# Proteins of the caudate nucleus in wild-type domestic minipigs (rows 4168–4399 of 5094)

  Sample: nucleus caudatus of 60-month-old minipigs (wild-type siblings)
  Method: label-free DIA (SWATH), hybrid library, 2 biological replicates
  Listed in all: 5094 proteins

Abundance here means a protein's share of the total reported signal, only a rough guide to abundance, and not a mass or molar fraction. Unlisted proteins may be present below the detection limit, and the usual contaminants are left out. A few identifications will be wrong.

4168. MINPP1, Multiple inositol polyphosphate phosphatase 1 [F1SCZ6] [4.4 ppm]
4169. NDUFAF6, NADH dehydrogenase (ubiquinone) complex I, assembly factor 6 [F1RY58] [4.4 ppm]
4170. CDC42EP2, Cdc42 effector protein 2 [F1RQV5] [4.4 ppm]
4171. VTI1A, Vesicle transport through interaction with t-SNAREs homolog 1A [F1S5L0] [4.4 ppm]
4172. SELENOF, Selenoprotein F [A1Z623] [4.4 ppm]
4173. TBCEL, Leucine-rich repeat-containing protein 51 [I3LUG6] [4.4 ppm]
4174. AASS, Alpha-aminoadipic semialdehyde synthase, mitochondrial [A0A8W4FJV3] [4.4 ppm]
4175. MOSPD2, Motile sperm domain-containing protein 2 [K7GLS3] [4.4 ppm]
4176. HDAC5, Histone deacetylase [A0A287BHQ4] [4.4 ppm]
4177. LOC102167481, Docosahexaenoic acid omega-hydroxylase CYP4F3-like [A0A286ZMH6] [4.4 ppm]
4178. BORCS7, BLOC-1-related complex subunit 7 [A0A4X1TTC6] [4.4 ppm]
4179. USP31, ubiquitinyl hydrolase 1 [A0A287A450] [4.4 ppm]
4180. MRPS27, Small ribosomal subunit protein mS27 [A0A8W4FMK2] [4.4 ppm]
4181. BECN1, Beclin-1 [A0A287BIH8] [4.4 ppm]
4182. ADCK5, AarF domain containing kinase 5 [F1RSN7] [4.4 ppm]
4183. PHLDA3, Pleckstrin homology like domain family A member 3 [A0A8W4FE92] [4.4 ppm]
4184. BCL2L2, Bcl-2-like protein 2 [A0A287AW74] [4.4 ppm]
4185. MRPS9, Small ribosomal subunit protein uS9m [I3LU08] [4.4 ppm]
4186. RAPH1, Ras association (RalGDS/AF-6) and pleckstrin homology domains 1 [F1SHE5] [4.3 ppm]
4187. RER1, Protein RER1 [A0A287ASF7] [4.3 ppm]
4188. NPTX2, Neuronal pentraxin 2 [F1RFK6] [4.3 ppm]
4189. KHDRBS3, KH RNA binding domain containing, signal transduction associated 3 [K7GNY3] [4.3 ppm]
4190. NDUFAF5, Arginine-hydroxylase NDUFAF5, mitochondrial [A0A5G2QKW6] [4.3 ppm]
4191. SON, SON DNA and RNA binding protein [A0A5G2RFH3] [4.3 ppm]
4192. CNTN3, Contactin-3 [F1SFM5] [4.3 ppm]
4193. FBP1, Fructose-1,6-bisphosphatase 1 [P00636] [4.2 ppm]
4194. PNN, Pinin [A0A4X1SUV4] [4.2 ppm]
4195. FHL2, Four and a half LIM domains 2 [A0A287AH53] [4.2 ppm]
4196. STAM2, Signal transducing adaptor molecule 2 [F1SHW8] [4.2 ppm]
4197. MTARC1, Mitochondrial amidoxime-reducing component 1 [A0A287B6R1] [4.2 ppm]
4198. A0A8W4FLY6 [4.2 ppm]
4199. HOGA1, 4-hydroxy-2-oxoglutarate aldolase, mitochondrial [F1S8X9] [4.2 ppm]
4200. FMNL1, Formin like 1 [F1RR22] [4.2 ppm]
4201. MAP3K4, Mitogen-activated protein kinase kinase kinase 4 [A0A5G2QLR1] [4.2 ppm]
4202. SPRYD7, SPRY domain-containing protein 7 [F1RK24] [4.2 ppm]
4203. RHBDD2, Rhomboid domain-containing protein 2 [A0A287BPK2] [4.2 ppm]
4204. MFGE8, Lactadherin [P79385] [4.2 ppm]
4205. SLC25A36, Solute carrier family 25 member 36 [A0A5G2R7Y0] [4.2 ppm]
4206. STX17, Syntaxin-17 [A0A4X1VIC7] [4.2 ppm]
4207. TIMM23B, Mitochondrial import inner membrane translocase subunit TIM23 [A0A4X1VE54] [4.2 ppm]
4208. DAZAP1, DAZ-associated protein 1 [A0A286ZID6] [4.2 ppm]
4209. BBOX1, gamma-butyrobetaine dioxygenase [A0A4X1SZK1] [4.2 ppm]
4210. JAKMIP2, Janus kinase and microtubule interacting protein 2 [A0A287AFH4] [4.1 ppm]
4211. DPM3, Dolichol-phosphate mannosyltransferase subunit 3 [A0A8W4FL18] [4.1 ppm]
4212. NSG2, Neuronal vesicle trafficking associated 2 [F1SK07] [4.1 ppm]
4213. RNMT, mRNA cap guanine-N(7) methyltransferase [A0A5G2QJ86] [4.1 ppm]
4214. SRSF10, Serine/arginine-rich splicing factor 10 [A0A287B770] [4.1 ppm]
4215. UBL5, Ubiquitin-like protein 5 [B4F450] [4.1 ppm]
4216. COG5, Conserved oligomeric Golgi complex subunit 5 [A0A286ZXJ1] [4.1 ppm]
4217. CNBP, CCHC-type zinc finger nucleic acid binding protein [A0A8D0UBE2] [4.1 ppm]
4218. IQGAP2, IQ motif containing GTPase activating protein 2 [A0A8W4FQ33] [4.1 ppm]
4219. TRIQK, Triple QxxK/R motif-containing protein [A0A4X1UA99] [4.1 ppm]
4220. DNPH1, 2'-deoxynucleoside 5'-phosphate N-hydrolase 1 [F1RRM1] [4.1 ppm]
4221. MSRB2, L-methionine (R)-S-oxide reductase [A0A287A1U8] [4.1 ppm]
4222. LZTS3, Leucine zipper tumor suppressor family member 3 [A0A287AF03] [4.1 ppm]
4223. PPAT, Amidophosphoribosyltransferase [F1RTV1] [4.1 ppm]
4224. CTSZ, Cathepsin Z [A5GFX7] [4.1 ppm]
4225. SEPHS1, Selenide, water dikinase 1 [A0A286ZVF7] [4 ppm]
4226. MRPS25, Small ribosomal subunit protein mS25 [A0A0M3KL55] [4 ppm]
4227. CDC34, E2 ubiquitin-conjugating enzyme [A0A287BPQ6] [4 ppm]
4228. MARS2, Methionine--tRNA ligase, mitochondrial [A0A286ZYY0] [4 ppm]
4229. VLDLR, Very low-density lipoprotein receptor [A0A287BA27] [4 ppm]
4230. RGMA, Repulsive guidance molecule A isoform 3 [F1SA76] [4 ppm]
4231. UBE2D1, UB2D1 [Q06AA8] [4 ppm]
4232. KCTD4, BTB/POZ domain-containing protein KCTD4 [I3LNK6] [4 ppm]
4233. CDIP1, Cell death-inducing p53-target protein 1 [A0A4X1VRS3] [4 ppm]
4234. RAB28, Ras-related protein Rab-28 [A0A4X1SFW8] [4 ppm]
4235. DHX29, ATP-dependent RNA helicase DHX29 [I3LQ47] [4 ppm]
4236. FDX1, Adrenodoxin, mitochondrial [P00258] [4 ppm]
4237. MTMR14, Myotubularin related protein 14 [A0A287BB92] [4 ppm]
4238. VCPKMT, Protein N-lysine methyltransferase METTL21D [A0A287B739] [4 ppm]
4239. GNPNAT1, Glucosamine 6-phosphate N-acetyltransferase [F1SFE4] [4 ppm]
4240. ST8SIA3, ST8 alpha-N-acetyl-neuraminide alpha-2,8-sialyltransferase 3 [A0A287A2J7] [4 ppm]
4241. RABEPK, Rab9 effector protein with kelch motifs [A0A287BR94] [3.9 ppm]
4242. LRRC14, Leucine-rich repeat-containing protein 14 [F1RSP8] [3.9 ppm]
4243. MRPL19, Large ribosomal subunit protein bL19m [A0A5G2QJX4] [3.9 ppm]
4244. ISCA1, Iron-sulfur cluster assembly 1 homolog, mitochondrial [F1S4I3] [3.9 ppm]
4245. GBP1, Guanylate binding protein 1, interferon-inducible [A0A287BSF6] [3.9 ppm]
4246. MTRES1, Mitochondrial transcription rescue factor 1 [A0A481A0E5] [3.9 ppm]
4247. BMERB1, BMERB domain containing 1 [A0A287ALF8] [3.9 ppm]
4248. UBE2R2, E2 ubiquitin-conjugating enzyme [A0A4X1USQ6] [3.9 ppm]
4249. MCF2L, Guanine nucleotide exchange factor DBS isoform X2 [I3LBU6] [3.9 ppm]
4250. CTH, Cystathionine gamma-lyase [Q19QT7] [3.9 ppm]
4251. NDUFAF2, NADH:ubiquinone oxidoreductase complex assembly factor 2 [A0A4X1UUR8] [3.9 ppm]
4252. MRPL39, Large ribosomal subunit protein mL39 [A0A287BI43] [3.9 ppm]
4253. FAM234B, Family with sequence similarity 234 member B [A0A286ZWF4] [3.9 ppm]
4254. RAP1B, RAP1B, member of RAS onco family [A0A8D1KJE7] [3.9 ppm]
4255. BIN2, Bridging integrator 2 [I3L7Y9] [3.9 ppm]
4256. FHIP1B, FHF complex subunit HOOK-interacting protein 1B [A0A5K1VS40] [3.9 ppm]
4257. MRPL18, Large ribosomal subunit protein uL18m [A0A0R4J8D5] [3.9 ppm]
4258. GSKIP, GSK3-beta interaction protein [A0A481B832] [3.9 ppm]
4259. GOLM1, Golgi membrane protein 1 [F1S4I1] [3.8 ppm]
4260. CLN8, CLN8 transmembrane ER and ERGIC protein [A0A287BIM2] [3.8 ppm]
4261. OSTC, Oligosaccharyltransferase complex subunit [A0A4X1UWE1] [3.8 ppm]
4262. A0A8D1L6M1, WD repeat domain 41 [3.8 ppm]
4263. MTHFS, 5-formyltetrahydrofolate cyclo-ligase [A0A287BMU8] [3.8 ppm]
4264. SNX7, Sorting nexin 7 [A0A287A7X2] [3.8 ppm]
4265. GRAMD1B, GRAM domain containing 1B [A0A5G2QL79] [3.8 ppm]
4266. RMND5A, Required for meiotic nuclear division 5 homolog A [A0A287BGA6] [3.8 ppm]
4267. RYR3, Ryanodine receptor 3 [A0A287AQ64] [3.8 ppm]
4268. ATPAF1, ATP synthase mitochondrial F1 complex assembly factor 1 [A0A287ANF8] [3.8 ppm]
4269. COPRS, Coordinator of PRMT5 and differentiation stimulator [F1RJ61] [3.8 ppm]
4270. PGS1, CDP-diacylglycerol--glycerol-3-phosphate 3-phosphatidyltransferase [A0A287AUF1] [3.8 ppm]
4271. SLC10A4, Sodium/bile acid cotransporter 4 [F1SEA0] [3.8 ppm]
4272. GUSB, Beta-glucuronidase [Q4FAT7] [3.8 ppm]
4273. CHPT1, Cholinephosphotransferase 1 [A0A287B7T8] [3.8 ppm]
4274. POGLUT1, Protein O-glucosyltransferase 1 [F1SPB0] [3.8 ppm]
4275. RGS19, Regulator of G protein signaling 19 [A0A4X1THW9] [3.8 ppm]
4276. SMARCA5, SWI/SNF related, matrix associated, actin dependent regulator of chromatin, subfamily a, member 5 [A0A4X1VHH1] [3.8 ppm]
4277. MRPL10, Large ribosomal subunit protein uL10m [A0A480VPY3] [3.8 ppm]
4278. VASN, Vasorin [I3LS87] [3.8 ppm]
4279. LARP6, La ribonucleoprotein 6, translational regulator [F1SIT3] [3.8 ppm]
4280. CLDN10, Claudin [F1RP52] [3.7 ppm]
4281. TPH2, Tryptophan 5-hydroxylase 2 [F1SH22] [3.7 ppm]
4282. TMEFF1, Tomoregulin-1 [A0A287BBI1] [3.7 ppm]
4283. PPP2R2C, Serine/threonine-protein phosphatase 2A 55 kDa regulatory subunit B [F1S8K9] [3.7 ppm]
4284. OSBPL9, Oxysterol-binding protein [I3LEQ0] [3.7 ppm]
4285. DTD2, D-aminoacyl-tRNA deacylase 2 [I3LU71] [3.7 ppm]
4286. CPQ, Carboxypeptidase Q [A0A287BIP6] [3.7 ppm]
4287. CYBRD1, Plasma membrane ascorbate-dependent reductase CYBRD1 [B2ZPK1] [3.7 ppm]
4288. SERPINB8, Serpin B8 [F1SMX7] [3.7 ppm]
4289. NISCH, Nischarin [A0A5G2RKR1] [3.7 ppm]
4290. SEMA4F, Ssemaphorin 4F [A0A287AF71] [3.7 ppm]
4291. ADIRF, Adipogenesis regulatory factor [A0A287ACN2] [3.7 ppm]
4292. SMCR8, SMCR8-C9orf72 complex subunit [A0A287BAX9] [3.7 ppm]
4293. ADGRG1, Adhesion G-protein coupled receptor G1 [A0A287BI22] [3.7 ppm]
4294. EPHB6, Ephrin type-B receptor 6 [F1SRT6] [3.7 ppm]
4295. COL4A1, Collagen type IV alpha 1 chain [A0A8W4FCC2] [3.7 ppm]
4296. PIGL, N-acetylglucosaminyl-phosphatidylinositol de-N-acetylase [A0A5G2RER5] [3.7 ppm]
4297. LOC100523107, Melanoma-associated antigen D4 isoform 1 [A0A480Q049] [3.7 ppm]
4298. BRI3BP, BRI3 binding protein [A0A287ATJ5] [3.6 ppm]
4299. GLCCI1, Glucocorticoid induced 1 [F1SF72] [3.6 ppm]
4300. STX2, Syntaxin 2 [A0A287BKT9] [3.6 ppm]
4301. SMAD1, Mothers against decapentaplegic homolog [A0A286ZLR6] [3.6 ppm]
4302. TCEAL3, Transcription elongation factor A like 3 [F1RYD0] [3.6 ppm]
4303. HAX1, HCLS1-associated protein X-1 [F1RGL0] [3.6 ppm]
4304. ANPEP, Aminopeptidase N [P15145] [3.6 ppm]
4305. SDC3, Syndecan [A0A287B286] [3.6 ppm]
4306. IFI44L, Interferon-induced protein 44-like [A0A287AIB9] [3.6 ppm]
4307. DOCK1, Dedicator of cytokinesis 1 [A0A287A2N5] [3.6 ppm]
4308. SERPINI1, Serpin family I member 1 [F1SH33] [3.6 ppm]
4309. TMEM186, Transmembrane protein 186 [A0A287AQT2] [3.6 ppm]
4310. TMEFF2, Tomoregulin-2 [A0A5G2RCV9] [3.6 ppm]
4311. HMGCLL1, hydroxymethylglutaryl-CoA lyase [F1RZW6] [3.6 ppm]
4312. PPP1R14B, Protein phosphatase 1 regulatory subunit 14B [Q8MIK9] [3.6 ppm]
4313. CTSA, Carboxypeptidase [A0A480LAY6] [3.6 ppm]
4314. LAMA4, Laminin subunit alpha-4 [F1RZM4] [3.6 ppm]
4315. UBL7, Ubiquitin-like protein 7 [F1SIE4] [3.6 ppm]
4316. TMSB10, Thymosin beta-10 [P21753] [3.6 ppm]
4317. JOSD2, Josephin-1 [F1RH21] [3.6 ppm]
4318. YDJC, Carbohydrate deacetylase [F1RKY7] [3.6 ppm]
4319. LGMN, Legumain [A0A287AW67] [3.6 ppm]
4320. AMIGO2, Amphoterin-induced protein 2 [F1SGW7] [3.6 ppm]
4321. CNN2, Calponin-2 [Q08094] [3.6 ppm]
4322. ANKRD44, Ankyrin repeat domain 44 [A0A287AAD4] [3.5 ppm]
4323. TMED8, Protein TMED8 isoform b [A0A287BD45] [3.5 ppm]
4324. MAP4K3, Mitogen-activated protein kinase kinase kinase kinase [A0A480QIV1] [3.5 ppm]
4325. SEC24B, Protein transport protein Sec24B isoform a [F1S129] [3.5 ppm]
4326. CLCN7, Chloride channel protein [I3LC74] [3.5 ppm]
4327. PLPP1, Phospholipid phosphatase 1 [P60588] [3.5 ppm]
4328. PPP4R4, Serine/threonine-protein phosphatase 4 regulatory subunit 4 [A0A8X9AEJ8] [3.5 ppm]
4329. TMUB1, Transmembrane and ubiquitin-like domain-containing protein 1 [I3LPR9] [3.5 ppm]
4330. MMGT1, Membrane magnesium transporter [A0A4X1SE98] [3.5 ppm]
4331. POLR2B, DNA-directed RNA polymerase subunit beta [I3LGP4] [3.5 ppm]
4332. PHACTR3, Phosphatase and actin regulator [A5GFP0] [3.5 ppm]
4333. CNR1, Cannabinoid receptor 1 [F1S0E6] [3.5 ppm]
4334. NAA25, N-alpha-acetyltransferase 25, NatB auxiliary subunit [A0A286ZT74] [3.5 ppm]
4335. FMR1, Fragile X messenger ribonucleoprotein 1 [K7GSF4] [3.5 ppm]
4336. MRPS5, Small ribosomal subunit protein uS5m [F1SU66] [3.5 ppm]
4337. PRKCD, Protein kinase C delta type [A0A287B8W9] [3.5 ppm]
4338. CBX1, Chromobox 1 [F1RWH1] [3.5 ppm]
4339. BPNT2, Golgi-resident adenosine 3',5'-bisphosphate 3'-phosphatase [F1RT67] [3.5 ppm]
4340. NUP133, Nuclear pore complex protein Nup133 [A0A5G2QBV2] [3.5 ppm]
4341. PRMT3, Protein arginine N-methyltransferase 3 [I3LPU5] [3.4 ppm]
4342. CACNB2, Voltage-dependent L-type calcium channel subunit beta-2 [A0A286ZP52] [3.4 ppm]
4343. RBM25, RNA-binding protein 25 [A0A287BQP1] [3.4 ppm]
4344. PLAAT3, Phospholipase A and acyltransferase 3 [A0A5G2QV43] [3.4 ppm]
4345. ANO6, Anoctamin [F1SGY1] [3.4 ppm]
4346. CD44, CD44 antigen [F1SGT4] [3.4 ppm]
4347. SPATA2, Spermatogenesis-associated protein 2 [A0A286ZI91] [3.4 ppm]
4348. PSME3, Proteasome activator complex subunit 3 [P61291] [3.4 ppm]
4349. CDS1, Phosphatidate cytidylyltransferase [A0A286ZWR5] [3.4 ppm]
4350. CCDC88C, Coiled-coil domain containing 88C [F1SD91] [3.4 ppm]
4351. GRIP1, Glutamate receptor interacting protein 1 [A0A287BRM8] [3.4 ppm]
4352. DNAJC30, DnaJ homolog subfamily C member 30, mitochondrial [A0A480WFY6] [3.4 ppm]
4353. CYP51A1, Lanosterol 14-alpha demethylase [O46420] [3.4 ppm]
4354. STAU1, Double-stranded RNA-binding protein Staufen homolog 1 [A0A8D0MEJ0] [3.4 ppm]
4355. PDIA5, Protein disulfide-isomerase A5 [F1SQ40] [3.4 ppm]
4356. ARHGEF4, Rho guanine nucleotide exchange factor 4 [A0A287BGI4] [3.3 ppm]
4357. SNRNP40, U5 small nuclear ribonucleoprotein 40 kDa protein [A0A480U2S8] [3.3 ppm]
4358. MARCHF5, Membrane associated ring-CH-type finger 5 [A0A287A6L2] [3.3 ppm]
4359. ARGLU1, Arginine and glutamate rich 1 [A0A5G2RFB3] [3.3 ppm]
4360. PSMD10, 26S proteasome non-ATPase regulatory subunit 10 [A0A4X1W5E4] [3.3 ppm]
4361. TIMM8B, Mitochondrial import inner membrane translocase subunit [F2Z5V7] [3.3 ppm]
4362. SERPINA1, Alpha-1-antitrypsin [P50447] [3.3 ppm]
4363. SNRPG, Small nuclear ribonucleoprotein G [F2Z5V2] [3.3 ppm]
4364. P2RY1, P2Y purinoceptor 1 [F1SJM6] [3.3 ppm]
4365. CACNG4, Voltage-dependent calcium channel gamma-4 subunit [A0A286ZJB7] [3.3 ppm]
4366. ASCC2, Activating signal cointegrator 1 complex subunit 2 [A0A286ZQL9] [3.3 ppm]
4367. PVR, PVR cell adhesion molecule [K7GR94] [3.3 ppm]
4368. NFIA, Nuclear factor 1 [A0A287BDI5] [3.3 ppm]
4369. GORASP1, Golgi reassembly stacking protein 1 [A0A5G2QS11] [3.3 ppm]
4370. PSMB9, Proteasome subunit beta [Q2PYM7] [3.3 ppm]
4371. MAPK9, Stress-activated protein kinase JNK [A0A4X1VQA9] [3.3 ppm]
4372. TAB3, TGF-beta activated kinase 1 (MAP3K7) binding protein 3 [A0A481CGW8] [3.3 ppm]
4373. CSDC2, Cold shock domain containing C2 [A0A4X1W4K0] [3.3 ppm]
4374. TRIM21, E3 ubiquitin-protein ligase TRIM21 [F1RHN8] [3.3 ppm]
4375. STRADA, STE20-related kinase adapter protein alpha [F1RSI6] [3.3 ppm]
4376. NIPA1, NIPA magnesium transporter 1 [A0A287BM83] [3.2 ppm]
4377. CRTC1, CREB regulated transcription coactivator 1 [F1S903] [3.2 ppm]
4378. SHANK1, SH3 and multiple ankyrin repeat domains protein 1 [A0A8W4FA46] [3.2 ppm]
4379. PGPEP1, Pyroglutamyl-peptidase I [A0A8W4FCF2] [3.2 ppm]
4380. ZBTB8OS, Protein archease [I3L7E1] [3.2 ppm]
4381. CHD4, Chromodomain-helicase-DNA-binding protein 4 [F1SLR5] [3.2 ppm]
4382. UQCC3, Ubiquinol-cytochrome-c reductase complex assembly factor 3 [A0A287BK40] [3.2 ppm]
4383. GRAMD4, GRAM domain-containing protein 4 [A0A287AWW9] [3.2 ppm]
4384. SLC24A4, Solute carrier family 24 member 4 [F1SD72] [3.2 ppm]
4385. KIDINS220, Kinase D-interacting substrate of 220 kDa [A0A286ZSZ0] [3.2 ppm]
4386. RTN4RL2, Reticulon 4 receptor like 2 [A0A287BNE7] [3.2 ppm]
4387. PWP1, Periodic tryptophan protein 1 homolog [F1SPR8] [3.2 ppm]
4388. FDX2, Ferredoxin-2, mitochondrial [A0A287ACW7] [3.2 ppm]
4389. SEC11C, Signal peptidase complex catalytic subunit SEC11 [F1SM56] [3.2 ppm]
4390. EXD2, Exonuclease 3'-5' domain-containing protein 2 [A0A287A1J1] [3.2 ppm]
4391. TBC1D25, TBC1 domain family member 25 [A0A287A4T1] [3.2 ppm]
4392. CLDND1, Claudin domain-containing protein 1 [A0A287BJZ5] [3.2 ppm]
4393. TMEM63B, Transmembrane protein 63B [K7GP08] [3.2 ppm]
4394. LOC100510930, Tubulin alpha chain [A0A288CFV7] [3.2 ppm]
4395. GAR1, H/ACA ribonucleoprotein complex subunit [I3LVQ6] [3.2 ppm]
4396. UBXN1, UBX domain-containing protein 1 [I3LUD5] [3.2 ppm]
4397. TGFB1I1, Transforming growth factor beta-1-induced transcript 1 protein [A0A287A5A2] [3.2 ppm]
4398. MT-ATP6, ATP synthase F(0) complex subunit a [Q35915] [3.2 ppm]
4399. COMTD1, Catechol O-methyltransferase domain-containing protein 1 [A0A287A5M5] [3.2 ppm]